# CDP-choline

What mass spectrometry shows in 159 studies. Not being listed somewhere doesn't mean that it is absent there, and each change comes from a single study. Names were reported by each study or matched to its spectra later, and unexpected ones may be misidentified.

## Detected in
• liver (Mus musculus); 14 studies
• infected red blood cells (Plasmodium falciparum with Homo sapiens); 9 studies
• heart (Mus musculus); 8 studies
• liver (Homo sapiens); 4 studies
• kidney (Mus musculus); 4 studies
• A549 cells (Homo sapiens); 3 studies
• brain (Mus musculus); 3 studies
• lung (Mus musculus); 3 studies
• hippocampus (Mus musculus); 3 studies
• cultured cells (Saccharomyces cerevisiae); 3 studies
• skeletal muscle (Bos taurus); 2 studies
• larva (Danio rerio); 2 studies
• blood (Homo sapiens); 2 studies
• blood serum (Homo sapiens); 2 studies
• HEK293 cells (Homo sapiens); 2 studies
• SEM cells (Homo sapiens); 2 studies
• spleen (Mus musculus); 2 studies
• bone marrow-derived macrophages (Mus musculus); 2 studies
• blood serum (Mus musculus); 2 studies
• frontal cortex (Mus musculus); 2 studies
• gastrocnemius muscle (Mus musculus); 2 studies
• hippocampus (Rattus norvegicus); 2 studies
• right ventricle (Rattus norvegicus); 2 studies
• cultured cells (Ampelomyces sp.); 1 study
• whole animal (Aphaenogaster picea); 1 study
• whole body (Apis mellifera); 1 study
• whole animal (Caenorhabditis elegans); 1 study
• L1 larva (Caenorhabditis elegans); 1 study
• MDCK cells (Canis lupus familiaris); 1 study
• fruit (Eriobotrya japonica); 1 study
• A549 cells (Homo sapiens with Rickettsia parkeri); 1 study
• PLC cells (Homo sapiens); 1 study
• peripheral blood myeloid cells (Homo sapiens); 1 study
• SNU-668 cells (Homo sapiens); 1 study
• pancreas (Homo sapiens); 1 study
• melanoma cells (Homo sapiens); 1 study
• sputum (Homo sapiens); 1 study
• blood plasma (Homo sapiens); 1 study
• pluripotent stem cells (Homo sapiens); 1 study
• induced neurons (Homo sapiens); 1 study
• HT-29 cells (Homo sapiens); 1 study
• cord blood plasma (Homo sapiens); 1 study
• fibroblasts (Homo sapiens); 1 study
• MCF7 cells (Homo sapiens); 1 study
• NCI/ADR-RES cells (Homo sapiens); 1 study
• blood platelets (Homo sapiens); 1 study
• urine (Homo sapiens); 1 study
• HK-2 cells (Homo sapiens); 1 study
• 786-O cells (Homo sapiens); 1 study
• 786-M1A cells (Homo sapiens); 1 study
• 786-M2A cells (Homo sapiens); 1 study
• brain organoids (Homo sapiens); 1 study
• neutrophils (Homo sapiens); 1 study
• UOK262 cells (Homo sapiens); 1 study
• left ventricle (Homo sapiens); 1 study
• prostate tumor xenograft (Homo sapiens with Mus musculus); 1 study
• multiple myeloma cells (Homo sapiens); 1 study
• K562 cells (Homo sapiens); 1 study
• peripheral blood mononuclear cells (Homo sapiens); 1 study
• tumor-associated myeloid cells (Homo sapiens); 1 study
• colorectal cancer cells (Homo sapiens); 1 study
• esophagus (Homo sapiens); 1 study
• primary tumor (Homo sapiens); 1 study
• metastatic tumor (Homo sapiens); 1 study
• skin-derived cells (Homo sapiens); 1 study
• pulmonary artery smooth muscle cells (Homo sapiens); 1 study
• lymphoblastoid cells (Homo sapiens); 1 study
• MIA PaCa-2 cells (Homo sapiens); 1 study
• IMR-90 cells (Homo sapiens); 1 study
• H1299 cells (Homo sapiens); 1 study
• clear cell renal cell carcinoma (Homo sapiens); 1 study
• kidney (Homo sapiens); 1 study
• lymphoblastoid cell lines (Homo sapiens); 1 study
• neural progenitor cells (Homo sapiens); 1 study
• iPSC-derived neural progenitor cells (Homo sapiens); 1 study
• iPSC-derived forebrain neurons (Homo sapiens); 1 study
• iPSC-derived forebrain excitatory neurons (Homo sapiens); 1 study
• 143B cells (Homo sapiens); 1 study
• 143B cells (Homo sapiens with Saccharomyces cerevisiae); 1 study
• REH cells (Homo sapiens); 1 study
• MDS-L cells (Homo sapiens); 1 study
• glioma stem cells (Homo sapiens); 1 study
• cultured cells (Komagataella phaffii); 1 study
• pancreatic islets (Mus musculus); 1 study
• duodenum content (Mus musculus); 1 study
• blood (Mus musculus); 1 study
• thymus (Mus musculus); 1 study
• placenta (Mus musculus); 1 study
• bone marrow (Mus musculus); 1 study
• hindbrain (Mus musculus); 1 study
• glioblastoma neurospheres (Mus musculus); 1 study
• tumor interstitial fluid (Mus musculus); 1 study
• kidney cortex (Mus musculus); 1 study
• skeletal muscle (Mus musculus); 1 study
• soft tissue sarcoma (Mus musculus); 1 study
• brown adipose tissue (Mus musculus); 1 study
• skeletal muscle (tibialis anterior) (Mus musculus); 1 study
• skeletal muscle (upper arm) (Mus musculus); 1 study
• hematopoietic stem and progenitor cells (Mus musculus); 1 study
• tumor-infiltrating neutrophils (Mus musculus); 1 study
• intestinal epithelial cells (Mus musculus); 1 study
• Fh1fl/fl cells (Mus musculus); 1 study
• Fh1-/- cells (Mus musculus); 1 study
• kidney epithelial cells (Mus musculus); 1 study
• cerebral cortex (Mus musculus); 1 study
• mesenchymal stem cells (Mus musculus); 1 study
• spleen B cells (Mus musculus); 1 study
• hypothalamus neurons (Mus musculus); 1 study
• CD8+ T cells (Mus musculus); 1 study
• tumor-associated myeloid cells (Mus musculus); 1 study
• cecal contents (Mus musculus); 1 study
• embryonic fibroblasts (Mus musculus); 1 study
• choroid plexus (Mus musculus); 1 study
• cultured kidney cells (Mus musculus); 1 study
• fetal brain (Mus musculus); 1 study
• fetal liver (Mus musculus); 1 study
• MEL cells (Mus musculus); 1 study
• small intestine (Mus musculus); 1 study
• colon mucosa (Mus musculus); 1 study
• extraocular muscle (Mus musculus); 1 study
• quadriceps muscle (Mus musculus); 1 study
• cortex (Mus musculus); 1 study
• microglia (Mus musculus); 1 study
• amygdala (Mus musculus); 1 study
• Pfa1 cells (Mus musculus); 1 study
• feces (Mus musculus); 1 study
• lung tumor-derived cell lines (Mus musculus); 1 study
• MPNST cell lines (Mus musculus); 1 study
• 3T3-L1 cells (Mus musculus); 1 study
• astrocytes (Mus musculus); 1 study
• small cell lung cancer cells (Mus musculus); 1 study
• cultured cells (Penicillium sp.); 1 study
• red blood cells (Plasmodium falciparum with Homo sapiens); 1 study
• infected red blood cells (Plasmodium falciparum); 1 study
• amniotic fluid (Rattus norvegicus); 1 study
• liver (Rattus norvegicus); 1 study
• INS-1 832/13 cells (Rattus norvegicus); 1 study
• adult female worms (Schistosoma mansoni); 1 study
• cultured cells (Schizosaccharomyces pombe); 1 study
• grain (Triticum aestivum); 1 study
• cultured cells (Trypanosoma brucei brucei); 1 study

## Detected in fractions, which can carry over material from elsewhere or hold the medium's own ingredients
• egg, polar extract (Apis mellifera); 1 study
• neural progenitor cells, culture medium (Homo sapiens); 1 study
• heart interstitial fluid, interstitial fluid (Mus musculus); 1 study
• kidney interstitial fluid, interstitial fluid (Mus musculus); 1 study
• liver interstitial fluid, interstitial fluid (Mus musculus); 1 study
• lung interstitial fluid, interstitial fluid (Mus musculus); 1 study
• mesenchymal stem cells, cytosol (Mus musculus); 1 study
• mesenchymal stem cells, mitochondria (Mus musculus); 1 study
• brain, tissue homogenate supernatant (Mus musculus with Staphylococcus aureus); 1 study
• galea, tissue homogenate supernatant (Mus musculus with Staphylococcus aureus); 1 study
• periprosthetic tissue, tissue homogenate supernatant (Mus musculus with Staphylococcus aureus); 1 study

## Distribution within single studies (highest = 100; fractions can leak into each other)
• Mus musculus: liver 100, kidney 90, heart 90, lung 20
• Mus musculus: heart interstitial fluid interstitial fluid 100, kidney interstitial fluid interstitial fluid 22, liver interstitial fluid interstitial fluid 16, lung interstitial fluid interstitial fluid 5
• Homo sapiens: HK-2 cells 100, 786-M2A cells 43, 786-M1A cells 21, 786-O cells 12

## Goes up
• dimethyl-α-KG vs none, Idh3b siRNA, day 7 of differentiation — mouse 3T3-L1 cells — 3× (n=3)
• doxycycline (endogenous NRF2 knockdown, full-length NRF2 rescue) vs no doxycycline — human A549 lung cancer cells with doxycycline-inducible NRF2 shRNA and shRNA-resistant full-length NRF2 — 2.5× (n=4)
• LPS priming and ATP stimulation vs untreated — bone marrow-derived macrophages from mice, cultured with L929-conditioned medium — 7.4× (n=4)
• JX06 vs no JX06, both LPS-primed and ATP-stimulated — bone marrow-derived macrophages from mice, cultured with L929-conditioned medium — 1.6× (n=4)
• PTEN, TP53, CDKN2A and CDKN2B knockout vs wild type, both 1 month old — human iPSC-derived brain organoids — 4.3× (n=5)
• PTEN, TP53 and NF1 knockout vs wild type, all 1 month old — human iPSC-derived brain organoids — 2.4× (n=5)
• PTEN and TP53 knockout vs wild type, both 4 months old — human iPSC-derived brain organoids — 4.5× (n=5)
• PTEN, TP53, CDKN2A and CDKN2B knockout vs wild type, both 4 months old — human iPSC-derived brain organoids — 8.7× (n=5)
• PTEN, TP53 and NF1 knockout vs wild type, all 4 months old — human iPSC-derived brain organoids — 3.7× (n=5)
• MIPS15 (1 µM, 5 h) vs DMSO — cultured bloodstream-form Trypanosoma brucei brucei strain 427 cells — 1.7× (n=4)
• Ift88 knockout vs Ift88 rescue — mouse Ift88-null kidney cells — 1.6× (n=6)
• Pten knockout vs wild type — mouse embryonic fibroblasts — 4.2× (n=3)
• early stage ESCC tumour vs normal tissue — esophageal mucosa tissue from people with or without esophageal squamous cell carcinoma — 1.8× (n=16)
• 48 h fasting vs control — gastrocnemius muscle of 4-month-old male C57BL/6J mice — 4× (n=4)
• KPC tumor-bearing vs saline control, aged mice — gastrocnemius muscle of aged (78-week-old) male mice — 7.7× (n=5)
• KPC tumor-bearing vs saline control, young mice — gastrocnemius muscle of young (8-week-old) male mice — 2.8× (n=5)
• SHIN1 (1.25 uM, 48 h) vs vehicle, both in 2000 nM folic acid — human K562 cells — 3.7× (n=3)
• GF109203X (5 µM, 6 days) vs vehicle, both in 100 nM folic acid — human K562 cells — 16× (n=4)
• warm ischaemia (10-60 min) after resection vs intraoperative in vivo sampling — human adjacent normal kidney tissue from patients with clear cell renal cell carcinoma — 4.2× (n=5)
• Fh1 knockout vs Fh1 floxed, both with Cas9 only — Fh1 floxed mouse kidney epithelial cells expressing Cas9 — 1.6× (n=3)
• 100 nM folic acid vs 2,000 nM folic acid, both with vehicle — mouse erythroleukemia (MEL) cells — 2.9× (n=3)
• AICAR (500 nM) vs vehicle, both in 2000 nM folic acid — mouse erythroleukemia (MEL) cells — 5.9× (n=3)
• SHIN1 (1.25 uM) vs vehicle, both in 2000 nM folic acid — mouse erythroleukemia (MEL) cells — 3.7× (n=3)
• day 14 vs day 3 post-infection — periprosthetic tissue homogenate supernatant from C57BL/6J mice with S. aureus prosthetic joint infection — 4.9× (n=5)
• tamoxifen-induced GPX4 knockout (48 h) vs untreated — culture medium of Pfa1 mouse embryonic fibroblast cells — 4.1× (n=5)
• BCS vs vehicle — human REH leukemia cells — 2.5× (n=3)
• monocrotaline with vehicle vs control — right ventricular free wall of adult male rats — 1.8× (n=10)
• 50 uM BCS for 14 days vs vehicle, in RFP-expressing cells — human SEM leukemia cells expressing RFP — 3.8× (n=3)
• 50 uM BCS for 14 days vs vehicle, in AOX-overexpressing cells — human SEM leukemia cells overexpressing AOX — 3.6× (n=3)
• BCS vs vehicle — human SEM leukemia cells — 5.8× (n=3)
• pyruvate and uridine vs vehicle — human SEM leukemia cells — 2.6× (n=3)

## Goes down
• MDI differentiation day 8 vs undifferentiated — mouse 3T3-L1 cells — 2× (n=3)
• day 7 of differentiation vs day 0, control siRNA — mouse 3T3-L1 cells — 2.1× (n=3)
• 786-M1A ccRCC cells vs HK2 renal epithelial cells — human 786-M1A clear cell renal carcinoma metastatic cells cultured in Plasmax with 2.5% FBS vs human HK2 renal proximal tubule epithelial cells cultured in Plasmax with 2.5% FBS — 3.3× (n=12)
• 786-M2A ccRCC cells vs HK2 renal epithelial cells — human 786-M2A clear cell renal carcinoma metastatic cells cultured in Plasmax with 2.5% FBS vs human HK2 renal proximal tubule epithelial cells cultured in Plasmax with 2.5% FBS — 1.8× (n=12)
• 786-O ccRCC cells vs HK2 renal epithelial cells — human 786-O clear cell renal carcinoma cells cultured in Plasmax with 2.5% FBS vs human HK2 renal proximal tubule epithelial cells cultured in Plasmax with 2.5% FBS — 5.9× (n=12)
• IL-1α plus S3QEL1.2 vs IL-1α alone — primary astrocytes cultured from cortex and hippocampus of postnatal wild-type mice — 2.1× (n=4)
• IL-4 (20 ng/ml, 16 h) vs untreated, in wild-type — bone marrow-derived macrophages from C57BL/6J mice — 2.7× (n=4)
• GOT1 knockout vs wild type, activated for 24 h — OT-I CD8+ T cells from mouse spleen and lymph nodes, activated in culture with anti-CD3 and anti-CD28 — 1.6× (n=3)
• RBP42 knockdown (2 days) vs wild type — bloodstream-form Trypanosoma brucei brucei RBP42Ty1 conditional knockdown cells — 2× (n=4)
• CHCHD10 S55L mutant vs wild type at 125 days — heart tissue of mice — 3× (n=6)
• CHCHD10 S55L mutant vs wild type at 225 days — heart tissue of mice — 3.8× (n=5)
• CHCHD10 S59L/+ knock-in vs wild type — heart of symptomatic mice — 2.4× (n=12)
• Dars2 knockout vs control, both Dars2 fl/fl mice given tamoxifen — intestinal epithelial cells from the proximal small intestine of adult Dars2 fl/fl mice — 2.7× (n=8)
• Fragile X syndrome vs CRISPR-corrected isogenic control — iPSC-derived forebrain excitatory neurons differentiated in culture for 4 weeks — 2.2× (n=5)
• ndufs2-/- vs wild type — whole 7-day-old zebrafish larvae — 3.5× (n=3)
• inosine vs vehicle, both in 100 nM folic acid — mouse erythroleukemia (MEL) cells — 1.8× (n=3)
• adaptation to 25 uM cystine for 4 weeks vs control — human MiaPaCa-2 pancreatic cancer cells — 2.1× (n=3)
• IFN-gamma and LPS for 72 h vs M0 (M-CSF only) — human macrophages differentiated in culture from CD14+ blood monocytes with M-CSF — 30× (n=3)
• tamoxifen plus ferrostatin-1 vs tamoxifen alone (48 h) — culture medium of Pfa1 mouse embryonic fibroblast cells — 2.1× (n=5)
• BCS plus copper chloride vs BCS alone — human REH leukemia cells — 3.2× (n=3)
• SC144 vs vehicle, both in monocrotaline rats — right ventricular free wall of adult male rats — 1.7× (n=10)
• pasture-finished vs grain-finished — cooked pectoralis profundus muscle of Black Angus cattle — 1.7× (n=18)
• ASCL1-high neuroendocrine floaters vs ASCL1-low non-neuroendocrine stickers — small cell lung cancer cells derived from Rb1/Trp53 floxed (RP) mouse tumours — 2.8× (n=10)

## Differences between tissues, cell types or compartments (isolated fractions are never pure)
• galea vs brain, day 3 post-infection — Mus musculus tissue homogenate supernatant — 4.1× lower (n=5)
• kidney vs heart interstitial fluid — Mus musculus interstitial fluid — 5.7× lower (n=8)
• liver vs heart interstitial fluid — Mus musculus interstitial fluid — 6.9× lower (n=8)
• lung vs heart — Mus musculus — 4.3× lower (n=7)
• lung vs heart interstitial fluid — Mus musculus interstitial fluid — 14× lower (n=8)
• tumor interstitial fluid vs plasma — Mus musculus — 71× higher (n=14)